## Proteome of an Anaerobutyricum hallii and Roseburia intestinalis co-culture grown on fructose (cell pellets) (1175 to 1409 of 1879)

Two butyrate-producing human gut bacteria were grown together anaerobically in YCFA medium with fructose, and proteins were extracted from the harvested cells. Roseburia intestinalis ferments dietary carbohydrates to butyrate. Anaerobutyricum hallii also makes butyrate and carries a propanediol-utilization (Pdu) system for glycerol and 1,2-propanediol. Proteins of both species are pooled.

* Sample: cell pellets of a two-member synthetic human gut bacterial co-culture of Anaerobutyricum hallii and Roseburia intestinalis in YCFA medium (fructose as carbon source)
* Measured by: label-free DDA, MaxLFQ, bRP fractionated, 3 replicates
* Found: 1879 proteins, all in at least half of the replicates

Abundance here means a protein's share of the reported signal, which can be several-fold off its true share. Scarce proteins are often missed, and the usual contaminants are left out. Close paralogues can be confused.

| gene or accession | protein name | organism | amount (ppm) | seen in |
| --- | --- | --- | --- | --- |
| WP_096241094.1 | hypothetical protein | Anaerobutyricum hallii | 93 | 3/3 |
| WP_006857726.1 | Gfo/Idh/MocA family oxidoreductase | Roseburia intestinalis | 93 | 3/3 |
| EET58109.1 | glutamine-fructose-6-phosphate transaminase (isomerizing) | Marvinbryantia formatexigens | 92 | 2/3 |
| WP_015521583.1 | FGGY-family carbohydrate kinase | Roseburia intestinalis | 92 | 3/3 |
| WP_006856571.1 | tRNA (guanosine(46)-N7)-methyltransferase TrmB | Roseburia intestinalis | 92 | 3/3 |
| WP_006858796.1 | extracellular solute-binding protein | Roseburia intestinalis | 92 | 3/3 |
| WP_006857645.1 | NAD-dependent DNA ligase LigA | Roseburia intestinalis | 92 | 3/3 |
| WP_006858403.1 | aspartate aminotransferase family protein | Roseburia intestinalis | 91 | 3/3 |
| WP_006858633.1 | hypothetical protein | Roseburia intestinalis | 91 | 3/3 |
| WP_006858594.1 | Na+/H+ antiporter NhaC | Roseburia intestinalis | 91 | 2/3 |
| WP_096241315.1 | hypoxanthine phosphoribosyltransferase | Anaerobutyricum hallii | 91 | 3/3 |
| WP_021907206.1 | ribonuclease Y |  | 91 | 3/3 |
| WP_134523039.1 | excinuclease ABC subunit UvrA | Roseburia intestinalis | 91 | 3/3 |
| WP_006856355.1 | aminotransferase class I/II-fold pyridoxal phosphate-dependent enzyme | Roseburia intestinalis | 91 | 2/3 |
| WP_006855633.1 | beta-methylgalactoside transporter | Roseburia intestinalis | 91 | 2/3 |
| WP_006858200.1 | tetratricopeptide repeat protein | Roseburia intestinalis | 90 | 3/3 |
| WP_006859255.1 | Stp1/IreP family PP2C-type Ser/Thr phosphatase | Roseburia intestinalis | 90 | 3/3 |
| WP_015560264.1 | ribonuclease Z | Roseburia intestinalis | 90 | 3/3 |
| WP_096241597.1 | ROK family glucokinase |  | 90 | 3/3 |
| WP_006858834.1 | aspartate--tRNA(Asn) ligase | Roseburia intestinalis | 90 | 3/3 |
| WP_006859005.1 | response regulator transcription factor | Roseburia intestinalis | 90 | 3/3 |
| WP_006856403.1 | UDP-N-acetylmuramoyl-tripeptide--D-alanyl-D-alanine ligase | Roseburia intestinalis | 90 | 3/3 |
| WP_006857473.1 | chemotaxis response regulator protein-glutamate methylesterase | Roseburia intestinalis | 89 | 3/3 |
| WP_006855258.1 | dCMP deaminase family protein | Roseburia intestinalis | 89 | 3/3 |
| WP_006858615.1 | tRNA (adenosine(37)-N6)-threonylcarbamoyltransferase complex transferase subunit TsaD | Roseburia intestinalis | 89 | 3/3 |
| WP_006857767.1 | beta-glucosidase | Roseburia intestinalis | 89 | 3/3 |
| WP_006858612.1 | tRNA (adenosine(37)-N6)-threonylcarbamoyltransferase complex ATPase subunit type 1 TsaE | Roseburia intestinalis | 89 | 2/3 |
| WP_021907436.1 | Gfo/Idh/MocA family oxidoreductase |  | 88 | 2/3 |
| WP_006859168.1 | EAL domain-containing protein | Roseburia intestinalis | 88 | 3/3 |
| WP_006857828.1 | hypothetical protein | Roseburia intestinalis | 88 | 2/3 |
| WP_096239005.1 | Asp-tRNA(Asn)/Glu-tRNA(Gln) amidotransferase subunit GatA | Anaerobutyricum hallii | 88 | 2/3 |
| WP_015559783.1 | cupin domain-containing protein | Roseburia intestinalis | 88 | 3/3 |
| WP_096239364.1 | ATP-dependent Clp protease ATP-binding subunit ClpX | Anaerobutyricum hallii | 88 | 3/3 |
| WP_096241151.1 | DegV family protein | Anaerobutyricum hallii | 87 | 2/3 |
| WP_096238937.1 | hypothetical protein | Anaerobutyricum hallii | 87 | 2/3 |
| WP_096241635.1 | dihydroorotate dehydrogenase electron transfer subunit | Anaerobutyricum hallii | 87 | 3/3 |
| WP_006856580.1 | stage 0 sporulation family protein | Roseburia intestinalis | 87 | 2/3 |
| WP_096239577.1 | indolepyruvate oxidoreductase subunit beta | Anaerobutyricum hallii | 87 | 2/3 |
| WP_015560458.1 | flagellar biosynthesis protein FlhA |  | 87 | 2/3 |
| WP_006856794.1 | glycoside hydrolase family 125 protein | Roseburia intestinalis | 87 | 3/3 |
| WP_096241342.1 | hypothetical protein | Anaerobutyricum hallii | 87 | 2/3 |
| WP_096240390.1 | chorismate synthase | Anaerobutyricum hallii | 87 | 3/3 |
| WP_015520639.1 | septum site-determining protein MinC | Roseburia intestinalis | 87 | 3/3 |
| WP_006857925.1 | cysteine desulfurase | Roseburia intestinalis | 87 | 3/3 |
| WP_015560429.1 | hypothetical protein | Roseburia intestinalis | 86 | 2/3 |
| WP_015521800.1 | replicative DNA helicase | Roseburia intestinalis | 86 | 3/3 |
| WP_096241167.1 | TrpB-like pyridoxal phosphate-dependent enzyme | Anaerobutyricum hallii | 86 | 2/3 |
| WP_096240949.1 | hypothetical protein | Anaerobutyricum hallii | 86 | 3/3 |
| WP_022111760.1 | nucleoside kinase | Roseburia intestinalis | 86 | 3/3 |
| WP_006856513.1 | LacI family transcriptional regulator | Roseburia intestinalis | 86 | 3/3 |
| WP_006856693.1 | HPr family phosphocarrier protein | Roseburia intestinalis | 85 | 3/3 |
| WP_006855872.1 | UDP-N-acetylmuramoyl-L-alanine--D-glutamate ligase | Roseburia intestinalis | 85 | 3/3 |
| WP_096240844.1 | 4-hydroxy-tetrahydrodipicolinate reductase | Anaerobutyricum hallii | 85 | 2/3 |
| WP_006856789.1 | methyl-accepting chemotaxis protein | Roseburia intestinalis | 85 | 3/3 |
| WP_006855867.1 | GntR family transcriptional regulator | Roseburia intestinalis | 85 | 3/3 |
| WP_006857090.1 | FAD-dependent oxidoreductase | Roseburia intestinalis | 84 | 3/3 |
| WP_006859132.1 | transcription termination factor Rho |  | 84 | 3/3 |
| WP_005350182.1 | 50S ribosomal protein L35 |  | 84 | 3/3 |
| WP_006855675.1 | glycosyl hydrolase | Roseburia intestinalis | 83 | 3/3 |
| WP_022112291.1 | alpha-mannosidase | Roseburia intestinalis | 83 | 3/3 |
| WP_022112227.1 | ABC transporter ATP-binding protein | Roseburia intestinalis | 83 | 3/3 |
| WP_006857917.1 | U32 family peptidase | Roseburia intestinalis | 83 | 3/3 |
| WP_006858830.1 | ABC transporter ATP-binding protein | Roseburia intestinalis | 83 | 2/3 |
| WP_006857211.1 | MogA/MoaB family molybdenum cofactor biosynthesis protein | Roseburia intestinalis | 82 | 3/3 |
| WP_006856801.1 | family 20 glycosylhydrolase | Roseburia intestinalis | 82 | 2/3 |
| WP_096239078.1 | bifunctional phosphopantothenoylcysteine decarboxylase/phosphopantothenate--cysteine ligase CoaBC | Anaerobutyricum hallii | 82 | 3/3 |
| WP_096238978.1 | precorrin-3B C(17)-methyltransferase |  | 82 | 3/3 |
| WP_006859087.1 | ABC transporter permease | Roseburia intestinalis | 82 | 2/3 |
| WP_096239875.1 | dihydropteroate synthase | Anaerobutyricum hallii | 82 | 3/3 |
| WP_044999400.1 | pyridoxal phosphate-dependent aminotransferase | Roseburia intestinalis | 81 | 3/3 |
| WP_006855898.1 | ABC transporter ATP-binding protein | Roseburia intestinalis | 81 | 3/3 |
| WP_082241363.1 | pyridoxal 5'-phosphate synthase glutaminase subunit PdxT | Roseburia intestinalis | 81 | 2/3 |
| WP_096238844.1 | DNA gyrase subunit A | Anaerobutyricum hallii | 81 | 3/3 |
| WP_006858600.1 | alanyl-tRNA editing protein | Roseburia intestinalis | 81 | 3/3 |
| WP_134523214.1 | alpha-xylosidase | Roseburia intestinalis | 80 | 3/3 |
| WP_134523498.1 | ATP-binding protein | Roseburia intestinalis | 80 | 3/3 |
| WP_021906195.1 | anaerobic ribonucleoside-triphosphate reductase |  | 80 | 3/3 |
| WP_021908261.1 | acetyl-CoA carboxylase biotin carboxylase subunit |  | 80 | 3/3 |
| WP_096239439.1 | aminotransferase class I/II-fold pyridoxal phosphate-dependent enzyme | Anaerobutyricum hallii | 80 | 2/3 |
| WP_006856949.1 | NAD(P)/FAD-dependent oxidoreductase | Roseburia intestinalis | 80 | 3/3 |
| WP_044999175.1 | RNA-binding S4 domain-containing protein | Roseburia intestinalis | 79 | 2/3 |
| WP_044998904.1 | ROK family protein | Roseburia intestinalis | 79 | 3/3 |
| WP_006859481.1 | class I SAM-dependent methyltransferase |  | 79 | 2/3 |
| WP_096240426.1 | aspartate aminotransferase family protein |  | 79 | 2/3 |
| WP_082241395.1 | GntR family transcriptional regulator |  | 79 | 2/3 |
| WP_157908544.1 | biotin/lipoyl-binding protein | Anaerobutyricum hallii | 79 | 2/3 |
| WP_096241140.1 | F0F1 ATP synthase subunit alpha | Anaerobutyricum hallii | 78 | 2/3 |
| WP_006859456.1 | hypothetical protein | Roseburia intestinalis | 78 | 3/3 |
| WP_006857453.1 | DUF4163 domain-containing protein | Roseburia intestinalis | 78 | 2/3 |
| WP_096241503.1 | ParA family protein | Anaerobutyricum hallii | 78 | 3/3 |
| WP_006855720.1 | cyclic nucleotide-binding protein | Roseburia intestinalis | 78 | 3/3 |
| WP_044999186.1 | beta-mannanase | Roseburia intestinalis | 78 | 2/3 |
| WP_006856647.1 | methyltransferase domain-containing protein | Roseburia intestinalis | 78 | 2/3 |
| WP_006856795.1 | PKD domain-containing protein | Roseburia intestinalis | 78 | 3/3 |
| WP_006855933.1 | ABC transporter substrate-binding protein | Roseburia intestinalis | 78 | 2/3 |
| WP_006856618.1 | methyl-accepting chemotaxis protein | Roseburia intestinalis | 78 | 2/3 |
| WP_157908600.1 | PHP domain-containing protein | Anaerobutyricum hallii | 78 | 2/3 |
| WP_006858630.1 | tRNA (adenosine(37)-N6)-threonylcarbamoyltransferase complex dimerization subunit type 1 TsaB | Roseburia intestinalis | 78 | 2/3 |
| WP_006855924.1 | TrkA family potassium uptake protein | Roseburia intestinalis | 77 | 3/3 |
| WP_006855190.1 | S41 family peptidase | Roseburia intestinalis | 77 | 3/3 |
| WP_006856781.1 | TAXI family TRAP transporter solute-binding subunit | Roseburia intestinalis | 77 | 3/3 |
| WP_096239404.1 | patatin family protein | Anaerobutyricum hallii | 77 | 3/3 |
| WP_134523296.1 | leucine-rich repeat protein | Roseburia intestinalis | 77 | 3/3 |
| EET60494.1 | NAD dependent epimerase/dehydratase family protein | Marvinbryantia formatexigens | 77 | 3/3 |
| WP_096240867.1 | ATP-dependent Clp protease ATP-binding subunit ClpX | Anaerobutyricum hallii | 76 | 3/3 |
| WP_006857015.1 | 4-hydroxy-tetrahydrodipicolinate reductase | Roseburia intestinalis | 76 | 3/3 |
| WP_021906758.1 | NADH peroxidase |  | 76 | 3/3 |
| WP_021906927.1 | methionine ABC transporter ATP-binding protein |  | 76 | 3/3 |
| WP_015521110.1 | preprotein translocase subunit SecE |  | 76 | 2/3 |
| WP_015520727.1 | ATP phosphoribosyltransferase | Roseburia intestinalis | 76 | 3/3 |
| WP_006857657.1 | glycogen synthase GlgA | Roseburia intestinalis | 75 | 3/3 |
| WP_006857485.1 | flagellar basal body-associated FliL family protein | Roseburia intestinalis | 75 | 2/3 |
| WP_096239455.1 | 4Fe-4S binding protein | Anaerobutyricum hallii | 75 | 3/3 |
| WP_006856730.1 | metal-dependent protein hydrolase | Roseburia intestinalis | 75 | 3/3 |
| WP_096239099.1 | histidinol-phosphate transaminase | Anaerobutyricum hallii | 75 | 3/3 |
| WP_096241550.1 | 2-isopropylmalate synthase |  | 75 | 2/3 |
| WP_006858468.1 | fibronectin | Roseburia intestinalis | 75 | 3/3 |
| WP_006855684.1 | ABC transporter ATP-binding protein |  | 75 | 3/3 |
| WP_082241336.1 | TM2 domain-containing protein | Roseburia intestinalis | 75 | 2/3 |
| WP_096241289.1 | DEAD/DEAH box helicase | Anaerobutyricum hallii | 75 | 3/3 |
| WP_006856353.1 | hydrogenase maturation factor | Roseburia intestinalis | 75 | 3/3 |
| WP_006855746.1 | UDP-4-amino-4,6-dideoxy-N-acetyl-beta-L-altrosamine transaminase | Roseburia intestinalis | 75 | 3/3 |
| WP_006858404.1 | acetylglutamate kinase | Roseburia intestinalis | 75 | 3/3 |
| WP_006855412.1 | amidohydrolase | Roseburia intestinalis | 75 | 3/3 |
| WP_021907342.1 | DUF177 domain-containing protein |  | 74 | 2/3 |
| WP_096239034.1 | arsenate reductase family protein |  | 74 | 2/3 |
| WP_006857488.1 | flagellar FlbD family protein |  | 74 | 2/3 |
| WP_006855572.1 | RNA methyltransferase | Roseburia intestinalis | 74 | 3/3 |
| WP_096239100.1 | glycogen synthase GlgA | Anaerobutyricum hallii | 73 | 3/3 |
| WP_096239187.1 | cobalamin biosynthesis protein CobW | Anaerobutyricum hallii | 73 | 2/3 |
| WP_006855839.1 | polysaccharide deacetylase family protein | Roseburia intestinalis | 73 | 3/3 |
| WP_006857491.1 | flagellar basal body rod modification protein FlgD |  | 73 | 2/3 |
| WP_006858461.1 | NimC/NimA family protein | Roseburia intestinalis | 73 | 3/3 |
| WP_044998492.1 | amidohydrolase family protein | Roseburia intestinalis | 73 | 2/3 |
| WP_006858121.1 | type I restriction-modification system subunit M | Roseburia intestinalis | 72 | 3/3 |
| WP_006855582.1 | carbohydrate ABC transporter permease | Roseburia intestinalis | 72 | 2/3 |
| WP_006859004.1 | endonuclease MutS2 | Roseburia intestinalis | 72 | 3/3 |
| WP_096238979.1 | hydroxymethylbilane synthase | Anaerobutyricum hallii | 71 | 3/3 |
| WP_006857495.1 | flagellar protein export ATPase FliI | Roseburia intestinalis | 71 | 3/3 |
| WP_021906831.1 | YbaB/EbfC family nucleoid-associated protein |  | 71 | 3/3 |
| WP_021907103.1 | dihydroorotase | Anaerobutyricum hallii | 70 | 2/3 |
| WP_096240232.1 | lactate utilization protein |  | 70 | 2/3 |
| WP_006855609.1 | alpha-galactosidase | Roseburia intestinalis | 70 | 2/3 |
| WP_006855392.1 | HAMP domain-containing histidine kinase | Roseburia intestinalis | 70 | 2/3 |
| WP_006857959.1 | polysaccharide deacetylase family protein | Roseburia intestinalis | 70 | 2/3 |
| WP_096241365.1 | leucyl aminopeptidase | Anaerobutyricum hallii | 70 | 3/3 |
| WP_006859628.1 | TlpA family protein disulfide reductase | Roseburia intestinalis | 70 | 2/3 |
| WP_006855134.1 | hypothetical protein | Roseburia intestinalis | 70 | 3/3 |
| WP_021907492.1 | PadR family transcriptional regulator |  | 70 | 3/3 |
| WP_096239898.1 | GTP-sensing pleiotropic transcriptional regulator CodY |  | 70 | 2/3 |
| WP_015522174.1 | energy-coupling factor transporter ATPase | Roseburia intestinalis | 69 | 2/3 |
| WP_096240572.1 | ribonuclease J | Anaerobutyricum hallii | 69 | 3/3 |
| WP_021906200.1 | type III pantothenate kinase |  | 69 | 2/3 |
| WP_006856359.1 | energy-coupling factor transporter ATPase | Roseburia intestinalis | 69 | 3/3 |
| WP_006858267.1 | hypothetical protein |  | 69 | 2/3 |
| WP_021907352.1 | sporulation protein YtfJ |  | 69 | 2/3 |
| WP_096238984.1 | precorrin-2 C(20)-methyltransferase | Anaerobutyricum hallii | 69 | 3/3 |
| WP_006858492.1 | iron-only hydrogenase system regulator | Roseburia intestinalis | 69 | 2/3 |
| WP_006857091.1 | NAD(P)/FAD-dependent oxidoreductase | Roseburia intestinalis | 69 | 3/3 |
| WP_044998441.1 | SGNH/GDSL hydrolase family protein | Roseburia intestinalis | 69 | 2/3 |
| WP_006856186.1 | kappa-carrageenase | Roseburia intestinalis | 68 | 3/3 |
| WP_044998431.1 | nucleoid-associated protein | Roseburia intestinalis | 68 | 3/3 |
| WP_096240951.1 | valine--tRNA ligase | Anaerobutyricum hallii | 68 | 2/3 |
| WP_006855389.1 | hypothetical protein | Roseburia intestinalis | 68 | 3/3 |
| WP_006857935.1 | alpha/beta hydrolase | Roseburia intestinalis | 68 | 3/3 |
| WP_021906745.1 | tryptophan--tRNA ligase |  | 68 | 2/3 |
| WP_006856506.1 | DHH family phosphoesterase | Roseburia intestinalis | 68 | 3/3 |
| WP_006856487.1 | peptidyl-prolyl cis-trans isomerase | Roseburia intestinalis | 67 | 2/3 |
| WP_006857774.1 | ATP synthase F1 subunit delta | Roseburia intestinalis | 67 | 3/3 |
| WP_006858976.1 | ATP-binding cassette domain-containing protein |  | 67 | 3/3 |
| WP_096240428.1 | acetylglutamate kinase |  | 67 | 2/3 |
| WP_006855576.1 | alpha-glucosidase |  | 67 | 2/3 |
| WP_044999475.1 | Uma2 family endonuclease | Roseburia intestinalis | 66 | 2/3 |
| WP_006857880.1 | glycogen debranching protein | Roseburia intestinalis | 66 | 3/3 |
| WP_044999466.1 | glycosylase | Roseburia intestinalis | 66 | 3/3 |
| WP_096241256.1 | peptide chain release factor 3 |  | 66 | 3/3 |
| WP_006856673.1 | hypothetical protein | Roseburia intestinalis | 65 | 2/3 |
| WP_044998810.1 | family 43 glycosylhydrolase | Roseburia intestinalis | 65 | 2/3 |
| WP_096239338.1 | phosphoglucosamine mutase |  | 65 | 2/3 |
| WP_006857743.1 | tRNA uridine-5-carboxymethylaminomethyl(34) synthesis enzyme MnmG | Roseburia intestinalis | 65 | 2/3 |
| WP_021906984.1 | 5'-methylthioadenosine/adenosylhomocysteine nucleosidase |  | 65 | 2/3 |
| WP_006856080.1 | TIGR03960 family B12-binding radical SAM protein | Roseburia intestinalis | 65 | 3/3 |
| WP_044998902.1 | histidine phosphatase family protein | Roseburia intestinalis | 65 | 3/3 |
| WP_015560597.1 | Cell division protein FtsI/penicillin-binding protein 2 | Roseburia intestinalis | 65 | 3/3 |
| WP_006858332.1 | YggS family pyridoxal phosphate-dependent enzyme | Roseburia intestinalis | 64 | 3/3 |
| WP_096240967.1 | ATP-dependent metallopeptidase FtsH/Yme1/Tma family protein | Anaerobutyricum hallii | 64 | 3/3 |
| WP_006858737.1 | argininosuccinate lyase | Roseburia intestinalis | 64 | 2/3 |
| WP_006857663.1 | ABC transporter ATP-binding protein | Roseburia intestinalis | 64 | 3/3 |
| WP_006859443.1 | ankyrin repeat domain-containing protein | Roseburia intestinalis | 63 | 2/3 |
| WP_096239023.1 | shikimate dehydrogenase | Anaerobutyricum hallii | 63 | 3/3 |
| WP_006855347.1 | patatin family protein | Roseburia intestinalis | 63 | 2/3 |
| WP_006855248.1 | histidinol-phosphate transaminase | Roseburia intestinalis | 63 | 3/3 |
| WP_006858090.1 | 50S ribosomal protein L7ae | Roseburia intestinalis | 63 | 2/3 |
| WP_096239057.1 | ribulose-phosphate 3-epimerase |  | 63 | 2/3 |
| WP_006856411.1 | methionyl aminopeptidase | Roseburia intestinalis | 63 | 3/3 |
| WP_006859153.1 | methionyl-tRNA formyltransferase | Roseburia intestinalis | 63 | 2/3 |
| WP_096239485.1 | BMP family ABC transporter substrate-binding protein | Anaerobutyricum hallii | 63 | 2/3 |
| WP_096241107.1 | dUTP diphosphatase | Anaerobutyricum hallii | 62 | 3/3 |
| WP_096239336.1 | ABC transporter ATP-binding protein |  | 62 | 3/3 |
| WP_006855285.1 | fibronectin type III domain protein | Roseburia intestinalis | 62 | 2/3 |
| WP_021906201.1 | hypothetical protein |  | 62 | 2/3 |
| WP_096239673.1 | maltodextrin glucosidase | Anaerobutyricum hallii | 62 | 2/3 |
| WP_021906144.1 | protein jag | Anaerobutyricum hallii | 62 | 3/3 |
| WP_096240481.1 | biosynthetic-type acetolactate synthase large subunit | Anaerobutyricum hallii | 62 | 2/3 |
| WP_096239213.1 | AAA family ATPase | Anaerobutyricum hallii | 62 | 2/3 |
| WP_006857350.1 | hypothetical protein | Roseburia intestinalis | 61 | 2/3 |
| WP_096239063.1 | HPr family phosphocarrier protein | Anaerobutyricum hallii | 61 | 2/3 |
| WP_096239729.1 | 2-hydroxyacyl-CoA dehydratase | Anaerobutyricum hallii | 61 | 2/3 |
| WP_006858401.1 | response regulator transcription factor |  | 61 | 2/3 |
| WP_022113273.1 | sugar ABC transporter permease | Roseburia intestinalis | 61 | 2/3 |
| WP_006857655.1 | DNA repair protein RecN | Roseburia intestinalis | 61 | 3/3 |
| WP_006855966.1 | Holliday junction branch migration DNA helicase RuvB | Roseburia intestinalis | 61 | 3/3 |
| WP_021906382.1 | 2-C-methyl-D-erythritol 2,4-cyclodiphosphate synthase |  | 61 | 2/3 |
| WP_134523142.1 | type I pullulanase | Roseburia intestinalis | 61 | 2/3 |
| WP_096239454.1 | NADH-quinone oxidoreductase subunit NuoF | Anaerobutyricum hallii | 61 | 3/3 |
| WP_134523043.1 | glycosyltransferase | Roseburia intestinalis | 61 | 3/3 |
| WP_096239777.1 | phosphate acyltransferase PlsX |  | 61 | 2/3 |
| WP_006855586.1 | beta-phosphoglucomutase | Roseburia intestinalis | 61 | 2/3 |
| WP_006858589.1 | ABC-ATPase domain-containing protein | Roseburia intestinalis | 60 | 2/3 |
| WP_006855137.1 | hypothetical protein | Roseburia intestinalis | 60 | 2/3 |
| WP_006855385.1 | glycosyl hydrolase family 18 | Roseburia intestinalis | 60 | 2/3 |
| WP_006859632.1 | transcription elongation factor GreA | Roseburia intestinalis | 60 | 2/3 |
| CS3D02G167800.1 |  |  | 60 | 2/3 |
| WP_006857201.1 | response regulator | Roseburia intestinalis | 59 | 3/3 |
| WP_096241159.1 | uracil phosphoribosyltransferase | Anaerobutyricum hallii | 59 | 2/3 |
| WP_134523328.1 | proline--tRNA ligase | Roseburia intestinalis | 59 | 3/3 |
| WP_118597014.1 | prephenate dehydratase | Roseburia intestinalis | 59 | 2/3 |
| WP_096240564.1 | U32 family peptidase | Anaerobutyricum hallii | 59 | 2/3 |
| WP_096240558.1 | polysaccharide deacetylase family protein | Anaerobutyricum hallii | 59 | 2/3 |
| WP_006855185.1 | hypothetical protein | Roseburia intestinalis | 59 | 2/3 |
| WP_044998439.1 | hypothetical protein | Roseburia intestinalis | 59 | 2/3 |
| WP_006856216.1 | arsenate reductase family protein | Roseburia intestinalis | 59 | 3/3 |
| WP_044998471.1 | 3-hydroxyacyl-ACP dehydratase FabZ | Roseburia intestinalis | 59 | 2/3 |
| WP_006857082.1 | 16S rRNA (adenine(1518)-N(6)/adenine(1519)-N(6))-dimethyltransferase RsmA | Roseburia intestinalis | 59 | 2/3 |
| CS5A02G469300.1 |  |  | 59 | 2/3 |